# LPC 24:5

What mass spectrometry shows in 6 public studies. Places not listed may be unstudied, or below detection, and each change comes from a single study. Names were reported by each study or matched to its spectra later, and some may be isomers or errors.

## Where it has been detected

• cerebral cortex (Mus musculus): 2 studies
• liver (Mus musculus): 2 studies
• blood plasma (Mus musculus): 2 studies
• testis (Mus musculus): 1 study
• cerebellum (Mus musculus): 1 study
• hippocampus (Mus musculus): 1 study
• olfactory bulb (Mus musculus): 1 study

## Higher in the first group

• aged (112 weeks) vs young (8 weeks) [liver of male C57BL/6J mice]: 1.6× (n=5)
• Fads2 knockout vs wild type [testis of 8-10 week old male C57BL/6J mice]: 4.4× (n=3)

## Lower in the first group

• high-fat diet for 10 weeks vs chow diet, both in adult mice [blood plasma of male C57BL/6 mice]: 2.2× (n=10)